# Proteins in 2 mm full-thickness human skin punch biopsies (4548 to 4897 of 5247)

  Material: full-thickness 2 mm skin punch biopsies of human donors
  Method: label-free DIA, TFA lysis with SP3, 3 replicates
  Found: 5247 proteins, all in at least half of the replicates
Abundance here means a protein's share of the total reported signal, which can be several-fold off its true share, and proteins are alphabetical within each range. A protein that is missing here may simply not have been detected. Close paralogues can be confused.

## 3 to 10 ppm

| Symbol | Protein |
| --- | --- |
| AAAS | Aladin |
| ABCB10 | ATP-binding cassette sub-family B member 10, mitochondrial |
| ABHD5 | 1-acylglycerol-3-phosphate O-acyltransferase ABHD5 |
| ABLIM2 | Actin-binding LIM protein 2 |
| ADPGK | ADP-dependent glucokinase |
| AFG2A | ATPase family gene 2 protein homolog A |
| ALKBH5 | RNA demethylase ALKBH5 |
| ALOX5 | Polyunsaturated fatty acid 5-lipoxygenase |
| ATG16L1 | Autophagy-related protein 16-1 |
| BCAS3 | BCAS3 microtubule associated cell migration factor |
| BRD2 | Bromodomain-containing protein 2 |
| CAMSAP2 | Calmodulin-regulated spectrin-associated protein 2 |
| CHLSN | Protein cholesin |
| CTDSPL2 | CTD small phosphatase-like protein 2 |
| CYP2S1 | Cytochrome P450 2S1 |
| ERLEC1 | Endoplasmic reticulum lectin 1 |
| FADD | FAS-associated death domain protein |
| FBXL8 | F-box/LRR-repeat protein 8 |
| GABPB1 | GA-binding protein subunit beta-1 |
| GLMN | Glomulin |
| GPR107 | Protein GPR107 |
| GTF2B | Transcription initiation factor IIB |
| HABP4 | Intracellular hyaluronan-binding protein 4 |
| INTS13 | Integrator complex subunit 13 |
| IQSEC1 | IQ motif and SEC7 domain-containing protein 1 |
| ITCH | E3 ubiquitin-protein ligase Itchy homolog |
| ITFG1 | T-cell immunomodulatory protein |
| LDAH | Lipid droplet-associated hydrolase |
| LIMD1 | LIM domain-containing protein 1 |
| LMAN2L | VIP36-like protein |
| LSG1 | Large subunit GTPase 1 homolog |
| MAP3K2 | Mitogen-activated protein kinase kinase kinase 2 |
| MAPK9 | Mitogen-activated protein kinase 9 |
| MARCHF5 | E3 ubiquitin-protein ligase MARCHF5 |
| MASP2 | Mannan-binding lectin serine protease 2 |
| MPHOSPH8 | M-phase phosphoprotein 8 |
| MRPL13 | Large ribosomal subunit protein uL13m |
| MRPL18 | Large ribosomal subunit protein uL18m |
| MRPS21 | Small ribosomal subunit protein bS21m |
| MRPS27 | Small ribosomal subunit protein mS27 |
| MSH3 | DNA mismatch repair protein Msh3 |
| MYO19 | Unconventional myosin-XIX |
| NUBPL | Iron-sulfur cluster transfer protein NUBPL |
| ORC2 | Origin recognition complex subunit 2 |
| OSBPL11 | Oxysterol-binding protein-related protein 11 |
| OSBPL9 | Oxysterol-binding protein-related protein 9 |
| PCF11 | Pre-mRNA cleavage complex 2 protein Pcf11 |
| POLB | DNA polymerase beta |
| PRSS8 | Prostasin |
| RABL3 | Rab-like protein 3 |
| RNF213 | E3 ubiquitin-protein ligase RNF213 |
| RPP30 | Ribonuclease P protein subunit p30 |
| RPRD2 | Regulation of nuclear pre-mRNA domain-containing protein 2 |
| SDAD1 | Protein SDA1 homolog |
| SENP3 | Sentrin-specific protease 3 |
| SLC39A14 | Metal cation symporter ZIP14 |
| SLC4A1AP | Kanadaptin |
| SMC4 | Structural maintenance of chromosomes protein 4 |
| SORT1 | Sortilin |
| SYF2 | Pre-mRNA-splicing factor SYF2 |
| TBRG4 | FAST kinase domain-containing protein 4 |
| THAP11 | THAP domain-containing protein 11 |
| TIMMDC1 | Complex I assembly factor TIMMDC1, mitochondrial |
| TLE5 | TLE family member 5 |
| TOM1L1 | TOM1-like protein 1 |
| VPS50 | Syndetin |
| WDR81 | WD repeat-containing protein 81 |
| ZNF148 | Zinc finger protein 148 |

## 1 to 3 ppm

| Symbol | Protein name |
| --- | --- |
| AATF | Protein AATF |
| ACAD10 | Acyl-CoA dehydrogenase family member 10 |
| AFAP1L2 | Actin filament-associated protein 1-like 2 |
| AGR2 | Anterior gradient protein 2 homolog |
| AHR | Aryl hydrocarbon receptor |
| AKTIP | AKT-interacting protein |
| ALG11 | GDP-Man:Man(3)GlcNAc(2)-PP-Dol alpha-1,2-mannosyltransferase |
| ALG2 | Alpha-1,3/1,6-mannosyltransferase ALG2 |
| ALG5 | Dolichyl-phosphate beta-glucosyltransferase |
| ANAPC2 | Anaphase-promoting complex subunit 2 |
| ANKHD1 | Ankyrin repeat and KH domain-containing protein 1 |
| ANKZF1 | tRNA endonuclease ANKZF1 |
| AP1G2 | AP-1 complex subunit gamma-like 2 |
| APBB1IP | Amyloid beta A4 precursor protein-binding family B member 1-interacting protein |
| APCDD1 | Protein APCDD1 |
| ARHGAP10 | Rho GTPase-activating protein 10 |
| ARHGAP25 | Rho GTPase-activating protein 25 |
| ARHGAP5 | Rho GTPase-activating protein 5 |
| ARMT1 | Damage-control phosphatase ARMT1 |
| ASCC1 | Activating signal cointegrator 1 complex subunit 1 |
| ATP2C1 | Calcium-transporting ATPase type 2C member 1 |
| ATP6AP2 | Renin receptor |
| AUH | Methylglutaconyl-CoA hydratase, mitochondrial |
| BCL11B | B-cell lymphoma/leukemia 11B |
| BOLA1 | BolA-like protein 1 |
| BORCS6 | BLOC-1-related complex subunit 6 |
| BRAT1 | Integrator complex assembly factor BRAT1 |
| BRMS1L | Breast cancer metastasis-suppressor 1-like protein |
| BTD | Biotinidase |
| BUD23 | 18S rRNA (guanine-N(7))-methyltransferase |
| C2CD5 | C2 domain-containing protein 5 |
| C9orf78 | Splicing factor C9orf78 |
| CDK7 | Cyclin-dependent kinase 7 |
| CDK9 | Cyclin-dependent kinase 9 |
| CELSR1 | Cadherin EGF LAG seven-pass G-type receptor 1 |
| CENPV | Centromere protein V |
| CEP170B | Centrosomal protein of 170 kDa protein B |
| CGNL1 | Cingulin-like protein 1 |
| CHMP7 | Charged multivesicular body protein 7 |
| CHUK | Inhibitor of nuclear factor kappa-B kinase subunit alpha |
| CIAO2A | Cytosolic iron-sulfur assembly component 2A |
| CIC | Protein capicua homolog |
| CNOT9 | CCR4-NOT transcription complex subunit 9 |
| COG3 | Conserved oligomeric Golgi complex subunit 3 |
| COG4 | Conserved oligomeric Golgi complex subunit 4 |
| COG7 | Conserved oligomeric Golgi complex subunit 7 |
| COG8 | Conserved oligomeric Golgi complex subunit 8 |
| COMMD10 | COMM domain-containing protein 10 |
| CRADD | Death domain-containing protein CRADD |
| CSNK1G2 | Casein kinase I isoform gamma-2 |
| CTR9 | RNA polymerase-associated protein CTR9 homolog |
| CUTC | Copper homeostasis protein cutC homolog |
| CWC22 | Pre-mRNA-splicing factor CWC22 homolog |
| CYBB | NADPH oxidase 2 |
| CYP27A1 | Sterol 26-hydroxylase, mitochondrial |
| DCAF8 | DDB1- and CUL4-associated factor 8 |
| DLG5 | Disks large homolog 5 |
| DNAJB12 | DnaJ homolog subfamily B member 12 |
| DOHH | Deoxyhypusine hydroxylase |
| DPH6 | Diphthine--ammonia ligase |
| DPP8 | Dipeptidyl peptidase 8 |
| DYM | Dymeclin |
| ECM2 | Extracellular matrix protein 2 |
| ELMO2 | Engulfment and cell motility protein 2 |
| ELP2 | Elongator complex protein 2 |
| EMC8 | ER membrane protein complex subunit 8 |
| EML3 | Echinoderm microtubule-associated protein-like 3 |
| ENPP2 | Autotaxin |
| EP400 | E1A-binding protein p400 |
| ETV6 | Transcription factor ETV6 |
| EXD2 | Exonuclease 3'-5' domain-containing protein 2 |
| FARP2 | FERM, ARHGEF and pleckstrin domain-containing protein 2 |
| FBXO2 | F-box only protein 2 |
| FGD5 | FYVE, RhoGEF and PH domain-containing protein 5 |
| FGF2 | Fibroblast growth factor 2 |
| FGFR1OP2 | FGFR1 oncogene partner 2 |
| FMO1 | Flavin-containing monooxygenase 1 |
| FXN | Frataxin, mitochondrial |
| GLE1 | mRNA export factor GLE1 |
| GMIP | GEM-interacting protein |
| GOLT1B | Vesicle transport protein GOT1B |
| GPATCH8 | G patch domain-containing protein 8 |
| GTF3C2 | General transcription factor 3C polypeptide 2 |
| HOOK1 | Protein Hook homolog 1 |
| HSD11B2 | 11-beta-hydroxysteroid dehydrogenase type 2 |
| HSPB8 | Heat shock protein beta-8 |
| IFT27 | Intraflagellar transport protein 27 homolog |
| INPP5K | Inositol polyphosphate 5-phosphatase K |
| INTS4 | Integrator complex subunit 4 |
| ISCA2 | Iron-sulfur cluster assembly 2 homolog, mitochondrial |
| JAM3 | Junctional adhesion molecule C |
| KAT7 | Histone acetyltransferase KAT7 |
| KATNA1 | Katanin p60 ATPase-containing subunit A1 |
| KBTBD11 | Kelch repeat and BTB domain-containing protein 11 |
| KCTD1 | BTB/POZ domain-containing protein KCTD1 |
| KHNYN | Protein KHNYN |
| KIAA1191 | Putative monooxygenase p33MONOX |
| KIF13A | Kinesin-like protein KIF13A |
| KIF21A | Kinesin-like protein KIF21A |
| KLC2 | Kinesin light chain 2 |
| KLK11 | Kallikrein-11 |
| KLK14 | Kallikrein-14 |
| KRT79 | Keratin, type II cytoskeletal 79 |
| LAMB4 | Laminin subunit beta-4 |
| LAS1L | Ribosomal biogenesis protein LAS1L |
| LBP | Lipopolysaccharide-binding protein |
| LCP2 | Lymphocyte cytosolic protein 2 |
| LDB3 | LIM domain-binding protein 3 |
| LDLRAP1 | Low density lipoprotein receptor adapter protein 1 |
| LGALS9 | Galectin-9 |
| LPCAT1 | Lysophosphatidylcholine acyltransferase 1 |
| LRWD1 | Leucine-rich repeat and WD repeat-containing protein 1 |
| LSR | Lipolysis-stimulated lipoprotein receptor |
| MAP2K7 | Dual specificity mitogen-activated protein kinase kinase 7 |
| MAP3K20 | Mitogen-activated protein kinase kinase kinase 20 |
| MAST4 | Microtubule-associated serine/threonine-protein kinase 4 |
| MED1 | Mediator of RNA polymerase II transcription subunit 1 |
| MED15 | Mediator of RNA polymerase II transcription subunit 15 |
| MED17 | Mediator of RNA polymerase II transcription subunit 17 |
| MEF2D | Myocyte-specific enhancer factor 2D |
| METTL1 | tRNA (guanine-N(7)-)-methyltransferase |
| METTL13 | eEF1A lysine and N-terminal methyltransferase |
| MFSD6 | Major facilitator superfamily domain-containing protein 6 |
| MLLT1 | Protein ENL |
| MLST8 | Target of rapamycin complex subunit LST8 |
| MOXD1 | DBH-like monooxygenase protein 1 |
| MPPE1 | Metallophosphoesterase 1 |
| MRPL17 | Large ribosomal subunit protein bL17m |
| MRPL38 | Large ribosomal subunit protein mL38 |
| MRPL53 | Large ribosomal subunit protein mL53 |
| MRPS23 | Small ribosomal subunit protein mS23 |
| MRPS25 | Small ribosomal subunit protein mS25 |
| MYO5B | Unconventional myosin-Vb |
| MYO9B | Unconventional myosin-IXb |
| N4BP2L1 | NEDD4-binding protein 2-like 1 |
| NAAA | N-acylethanolamine-hydrolyzing acid amidase |
| NCOR1 | Nuclear receptor corepressor 1 |
| NEXN | Nexilin |
| NFATC2IP | NFATC2-interacting protein |
| NFKBIE | NF-kappa-B inhibitor epsilon |
| NLN | Neurolysin, mitochondrial |
| NMNAT3 | Nicotinamide/nicotinic acid mononucleotide adenylyltransferase 3 |
| NMRK1 | Nicotinamide riboside kinase 1 |
| NOL10 | Nucleolar protein 10 |
| NOP14 | Nucleolar protein 14 |
| NRBP2 | Nuclear receptor-binding protein 2 |
| NT5C3A | Cytosolic 5'-nucleotidase 3A |
| NT5DC2 | 5'-nucleotidase domain-containing protein 2 |
| OSBPL2 | Oxysterol-binding protein-related protein 2 |
| OTUD4 | OTU domain-containing protein 4 |
| OVCA2 | Esterase OVCA2 |
| OXSM | 3-oxoacyl-[acyl-carrier-protein] synthase, mitochondrial |
| PAF1 | RNA polymerase II-associated factor 1 homolog |
| PAK1IP1 | p21-activated protein kinase-interacting protein 1 |
| PAMR1 | Inactive serine protease PAMR1 |
| PARP4 | Protein mono-ADP-ribosyltransferase PARP4 |
| PARS2 | Probable proline--tRNA ligase, mitochondrial |
| PATL1 | Protein PAT1 homolog 1 |
| PBX2 | Pre-B-cell leukemia transcription factor 2 |
| PCOLCE2 | Procollagen C-endopeptidase enhancer 2 |
| PEX5 | Peroxisomal targeting signal 1 receptor |
| PHAF1 | Phagosome assembly factor 1 |
| PHF23 | PHD finger protein 23 |
| PHKA2 | Phosphorylase b kinase regulatory subunit alpha, liver isoform |
| PIGN | GPI ethanolamine phosphate transferase 1 |
| PIK3C2B | Phosphatidylinositol 4-phosphate 3-kinase C2 domain-containing subunit beta |
| PIK3R2 | Phosphatidylinositol 3-kinase regulatory subunit beta |
| PIK3R4 | Phosphoinositide 3-kinase regulatory subunit 4 |
| PLCB4 | 1-phosphatidylinositol 4,5-bisphosphate phosphodiesterase beta-4 |
| PLXNB1 | Plexin-B1 |
| POLD2 | DNA polymerase delta subunit 2 |
| POLR1F | DNA-directed RNA polymerase I subunit RPA43 |
| POLR2H | DNA-directed RNA polymerases I, II, and III subunit RPABC3 |
| POLR2L | DNA-directed RNA polymerases I, II, and III subunit RPABC5 |
| POP4 | Ribonuclease P protein subunit p29 |
| PREPL | Prolyl endopeptidase-like |
| PRKCH | Protein kinase C eta type |
| PTEN | Phosphatidylinositol 3,4,5-trisphosphate 3-phosphatase and dual-specificity protein phosphatase PTEN |
| PTP4A2 | Protein tyrosine phosphatase type IVA 2 |
| PTPN12 | Tyrosine-protein phosphatase non-receptor type 12 |
| PTPRG | Receptor-type tyrosine-protein phosphatase gamma |
| Q6ZSR9 | Uncharacterized protein FLJ45252 |
| RAB24 | Ras-related protein Rab-24 |
| RAB31 | Ras-related protein Rab-31 |
| RABGGTB | Geranylgeranyl transferase type-2 subunit beta |
| RANBP9 | Ran-binding protein 9 |
| RAPGEFL1 | Rap guanine nucleotide exchange factor-like 1 |
| RARRES1 | Retinoic acid receptor responder protein 1 |
| RBPJ | Recombining binding protein suppressor of hairless |
| RCOR1 | REST corepressor 1 |
| RFC3 | Replication factor C subunit 3 |
| RFX2 | DNA-binding protein RFX2 |
| RHCE/RHD | Blood group Rh(CE) polypeptide |
| RIDA | 2-iminobutanoate/2-iminopropanoate deaminase |
| RIOX1 | Ribosomal oxygenase 1 |
| RMDN2 | Regulator of microtubule dynamics protein 2 |
| RMND5A | E3 ubiquitin-protein transferase RMND5A |
| RNF170 | E3 ubiquitin-protein ligase RNF170 |
| RPAP1 | RNA polymerase II-associated protein 1 |
| RPRD1A | Regulation of nuclear pre-mRNA domain-containing protein 1A |
| RRP15 | RRP15-like protein |
| RRP8 | Ribosomal RNA-processing protein 8 |
| RUFY3 | Protein RUFY3 |
| S100A1 | Protein S100-A1 |
| SAMD4B | Protein Smaug homolog 2 |
| SCFD2 | Sec1 family domain-containing protein 2 |
| SDE2 | Splicing regulator SDE2 |
| SEC24A | Protein transport protein Sec24A |
| SELL | L-selectin |
| SEPHS2 | Selenide, water dikinase 2 |
| SEPSECS | O-phosphoseryl-tRNA(Sec) selenium transferase |
| SETMAR | Histone-lysine N-methyltransferase SETMAR |
| SFSWAP | Splicing factor, suppressor of white-apricot homolog |
| SH2B1 | SH2B adapter protein 1 |
| SHC1 | SHC-transforming protein 1 |
| SLC15A4 | Solute carrier family 15 member 4 |
| SLC30A9 | Proton-coupled zinc antiporter SLC30A9, mitochondrial |
| SLC43A3 | Equilibrative nucleobase transporter 1 |
| SMC2 | Structural maintenance of chromosomes protein 2 |
| SNIP1 | Smad nuclear-interacting protein 1 |
| SPAST | Spastin |
| SPTLC3 | Serine palmitoyltransferase 3 |
| SQLE | Squalene monooxygenase |
| SQSTM1 | Sequestosome-1 |
| SRPK1 | SRSF protein kinase 1 |
| SSBP2 | Single-stranded DNA-binding protein 2 |
| SSPN | Sarcospan |
| SSU72 | RNA polymerase II subunit A C-terminal domain phosphatase SSU72 |
| STX16 | Syntaxin-16 |
| STX6 | Syntaxin-6 |
| SUPV3L1 | ATP-dependent RNA helicase SUPV3L1, mitochondrial |
| SYNRG | Synergin gamma |
| TAB1 | TGF-beta-activated kinase 1 and MAP3K7-binding protein 1 |
| TAF5 | Transcription initiation factor TFIID subunit 5 |
| TAF7 | Transcription initiation factor TFIID subunit 7 |
| TANGO2 | Transport and Golgi organization protein 2 homolog |
| TBC1D2B | TBC1 domain family member 2B |
| TBPL1 | TATA box-binding protein-like 1 |
| TFB1M | Dimethyladenosine transferase 1, mitochondrial |
| TGM2 | Protein-glutamine gamma-glutamyltransferase 2 |
| THSD7A | Thrombospondin type-1 domain-containing protein 7A |
| THUMPD3 | tRNA (guanine(6)-N(2))-methyltransferase THUMP3 |
| TIMM17B | Mitochondrial import inner membrane translocase subunit Tim17-B |
| TINCR | Ubiquitin domain-containing protein TINCR |
| TMED5 | Transmembrane emp24 domain-containing protein 5 |
| TMEM106B | Transmembrane protein 106B |
| TMEM167A | Protein kish-A |
| TMEM201 | Transmembrane protein 201 |
| TMEM68 | DGAT1/2-independent enzyme synthesizing storage lipids |
| TMF1 | TATA element modulatory factor |
| TNFAIP8L3 | Tumor necrosis factor alpha-induced protein 8-like protein 3 |
| TOR2A | Torsin-2A |
| TRAPPC10 | Trafficking protein particle complex subunit 10 |
| TRAPPC11 | Trafficking protein particle complex subunit 11 |
| TRAPPC12 | Trafficking protein particle complex subunit 12 |
| TREX1 | Three-prime repair exonuclease 1 |
| TRIM56 | E3 ubiquitin-protein ligase TRIM56 |
| TRIO | Triple functional domain protein |
| TRMT1 | tRNA (guanine(26)-N(2))-dimethyltransferase |
| TRRAP | Transformation/transcription domain-associated protein |
| TSC22D2 | TSC22 domain family protein 2 |
| TSC22D4 | TSC22 domain family protein 4 |
| TSPYL5 | Testis-specific Y-encoded-like protein 5 |
| UBE3B | Ubiquitin-protein ligase E3B |
| UBE4B | Ubiquitin conjugation factor E4 B |
| ULK3 | Serine/threonine-protein kinase ULK3 |
| USP12 | Ubiquitin carboxyl-terminal hydrolase 12 |
| VIRMA | Protein virilizer homolog |
| VPS37B | Vacuolar protein sorting-associated protein 37B |
| VSIG10L | V-set and immunoglobulin domain-containing protein 10-like |
| WAS | Actin nucleation-promoting factor WAS |
| WDFY4 | WD repeat- and FYVE domain-containing protein 4 |
| WDR3 | WD repeat-containing protein 3 |
| XPO4 | Exportin-4 |
| YARS2 | Tyrosine--tRNA ligase, mitochondrial |
| YTHDC2 | 3'-5' RNA helicase YTHDC2 |
| ZBTB7A | Zinc finger and BTB domain-containing protein 7A |
| ZC3H13 | Zinc finger CCCH domain-containing protein 13 |
| ZDHHC5 | Palmitoyltransferase ZDHHC5 |
| ZMYND11 | Zinc finger MYND domain-containing protein 11 |
| ZMYND8 | MYND-type zinc finger-containing chromatin reader ZMYND8 |
| ZNF598 | E3 ubiquitin-protein ligase ZNF598 |